Title: Rattus norvegicus WASH complex subunit 5 (Washc5) [F1M1B3]

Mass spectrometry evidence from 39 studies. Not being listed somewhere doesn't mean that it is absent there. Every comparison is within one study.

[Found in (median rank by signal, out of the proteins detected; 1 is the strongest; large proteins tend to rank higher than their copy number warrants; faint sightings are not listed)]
  biotube graft	no. 370 of 1600 (1 study)
  PC12 cells	no. 580 of 3900 (1 study)
  spinal cord	no. 1200 of 6700 (2 studies, 480 to 1800)
  NR8383 cells	no. 1100 of 6000 (1 study)
  RCS cells	no. 950 of 3400 (1 study)
  cardiomyocyte-neuron co-culture	no. 940 of 2500 (1 study)
  prostate	no. 1400 of 3900 (1 study)
  neurointermediate lobe of pituitary	no. 1900 of 7000 (1 study)
  frontal cortex	no. 1800 of 5800 (2 studies, 1000 to 2600)
  hippocampus	no. 2200 of 8000 (3 studies, 1400 to 4100)
  INS-1E cells	no. 2500 of 10000 (1 study)
  kidney tubules	no. 2000 of 5900 (1 study)
  cardiac fibroblasts	no. 1400 of 2800 (1 study)
  astrocytes	no. 1600 of 3700 (1 study)
  cultured neuronal cells	no. 2100 of 6300 (1 study)
  kidney	no. 2300 of 7300 (3 studies, 1800 to 3100)
  heart	no. 2400 of 6400 (3 studies, 2100 to 4200)
  cardiomyocytes	no. 1800 of 3000 (1 study)
  INS-1 cells	no. 2300 of 5000 (1 study)
  heart primordium	no. 2800 of 7200 (1 study)
  liver	no. 2100 of 3700 (7 studies, 700 to 3000)
  lung	no. 3000 of 7600 (2 studies, 2600 to 3400)
  glomerulus	no. 2700 of 6200 (1 study)
  trigeminal ganglion	no. 2500 of 4800 (1 study)
  primitive heart tube	no. 3300 of 7100 (1 study)
  thymus	no. 2400 of 3800 (1 study)
  cerebellar white matter	no. 2900 of 4900 (1 study)
  bone marrow mesenchymal stromal cells	no. 3500 of 7300 (1 study)
  medial amygdala	no. 2800 of 4500 (1 study)
  cerebellum molecular layer	no. 3200 of 5100 (1 study)

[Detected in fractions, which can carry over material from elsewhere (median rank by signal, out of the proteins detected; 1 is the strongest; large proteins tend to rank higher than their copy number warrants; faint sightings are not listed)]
  INS-1E cells, membranes	no. 1300 of 9300 (1 study)
  frontal cortex, synaptosomes	no. 1200 of 6700 (1 study)

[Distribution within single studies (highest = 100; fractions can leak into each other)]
  fractions of INS-1E cells: membranes 100, whole 47, cytoplasm 29, nucleus 15

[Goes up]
  right cerebral cortex of adult rats; MCAO with 7 days reperfusion vs sham: 1.6-fold (n=4)

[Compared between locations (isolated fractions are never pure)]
  Rattus norvegicus; cardiac fibroblasts vs cardiomyocytes: 1.6-fold higher (n=3)
  Rattus norvegicus INS-1E cells; cytoplasm vs total lysate: 2.1-fold lower (n=3)
  Rattus norvegicus INS-1E cells; membrane fraction vs total lysate: 1.8-fold higher (n=3)
  Rattus norvegicus INS-1E cells; nucleus vs total lysate: 3.3-fold lower (n=3)
  Rattus norvegicus; tubules vs glomeruli, after ex vivo perifusion: 2-fold higher (n=3)